Lipids of human subcutaneous adipose tissue from colorectal cancer patients

Subcutaneous fat was collected from patients with colorectal cancer, stages I to IV, during surgery. Lipids were extracted and profiled by reversed-phase liquid chromatography coupled to quadrupole time-of-flight mass spectrometry in positive ion mode. Adipocytes store fat mainly as triacylglycerols, while membrane lipids such as phosphatidylcholines and sphingomyelins come from adipocyte and stromal-vascular cell membranes.

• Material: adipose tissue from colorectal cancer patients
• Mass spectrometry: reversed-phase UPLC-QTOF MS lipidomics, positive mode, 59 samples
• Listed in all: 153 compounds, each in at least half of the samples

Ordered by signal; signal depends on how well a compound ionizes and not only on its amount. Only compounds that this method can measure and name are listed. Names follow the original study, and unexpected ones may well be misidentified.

1. TG 50:2
2. TG 54:2
3. TG 48:1
4. TG 52:1
5. TG 52:4
6. TG 50:3
7. TG 48:2
8. TG 50:1
9. TG 56:3
10. TG 46:1
11. TG 48:0
12. TG 54:5
13. TG 46:0
14. TG 51:2
15. TG 50:0
16. TG 54:1
17. TG 56:6
18. TG 53:2
19. TG 49:1
20. TG 53:3
21. TG 48:3
22. TG 56:2
23. TG 46:2
24. TG 51:1
25. TG 56:5
26. TG 51:3
27. TG 52:5
28. TG 50:4
29. TG 49:2
30. TG 44:1
31. TG 54:6
32. TG 56:7
33. TG 52:0
34. TG 55:3
35. TG 53:4
36. TG 58:7
37. TG 58:6
38. TG 56:8
39. TG 56:1
40. TG 42:0
41. TG 58:2
42. TG 49:0
43. TG 58:3
44. TG 53:1
45. TG 58:4
46. TG 60:2
47. TG 44:2
48. TG 55:2
49. TG 58:1
50. TG 55:4
51. TG 42:1
52. TG 46:3
53. TG 49:3
54. TG 58:8
55. TG 58:9
56. TG 51:4
57. TG 54:7
58. TG 60:3
59. TG 50:5
60. TG 62:2
61. PC 34:1
62. TG 51:0
63. TG 52:6
64. PC 34:2
65. TG 62:3
66. SM 18:1;O2/16:0
67. TG 55:1
68. TG 57:3
69. TG 60:4
70. TG 57:2
71. PC 36:2
72. DG 34:1
73. PC 36:4
74. PC 16:0_16:0
75. PC P-36:4 or PC O-36:5
76. PC P-34:2 or PC O-34:3
77. DG 36:2
78. PC 36:1
79. PC 38:4
80. PC 36:3
81. PC 30:0
82. PC 38:6
83. SM 40:1;O2
84. Cholesterol
85. PC O-34:2
86. DG 36:3
87. SM 18:1;O2/24:1
88. PE P-36:4 or PE O-36:5
89. PC O-16:0/20:3
90. PC 38:5
91. PE P-38:4 or PE O-38:5
92. SM 16:1;O2/20:0
93. SM 18:1;O2/16:1
94. DG 34:2
95. SM 38:1;O2
96. SM 16:1;O2/20:1
97. PE P-38:5
98. PE O-38:5
99. PC P-34:1 or PC O-34:2
100. Choline
101. PC O-32:1
102. SM 41:1;O2
103. SM 18:2;O2/24:1
104. SM 40:2;O2
105. SM 18:1;O2/14:0
106. PC O-38:5
107. PE P-34:2
108. Cer 42:2;O2
109. PC 38:3
110. SM 34:0;O2
111. SM 33:1;O2
112. PC 33:1
113. PE 18:0_18:1
114. PE P-34:1
115. PC 34:3
116. PC 34:0
117. Cer 40:1;O2
118. PC 36:5
119. PE 36:1
120. PC 32:0
121. LPC 16:0
122. PC 32:2
123. PC 31:0
124. SM 18:2;O2/23:0
125. PC 35:2
126. PC 40:6
127. PE P-36:1
128. PC 35:1
129. PC O-32:0
130. PC P-36:3
131. PC 40:5
132. DG 38:4
133. PC 33:2
134. DG 38:5
135. PC 38:2
136. LPC 18:0
137. DG 32:0
138. PC 30:1
139. PC 37:4
140. PE O-40:6 or PE P-40:5
141. PE P-38:3
142. LacCer 18:1;O2/16:0
143. DG 30:0
144. CAR 18:1
145. LPC 18:2
146. PC 40:4
147. LPC 18:1
148. PC 34:4
149. PE P-40:4
150. CAR 16:0
151. PC 40:8
152. LPC 20:4
153. LPE 18:0  detected in 58 of 59

Triacylglycerols fill nearly the whole top of the list, led by TG 50:2, TG 54:2 and TG 48:1, which matches the palmitate- and oleate-rich stored fat of human adipose tissue. Membrane phospholipids, sphingomyelins, diacylglycerols and cholesterol mostly rank below the triacylglycerols. Ionisation efficiency differs between lipid classes, so ranks compare species within a class better than across classes.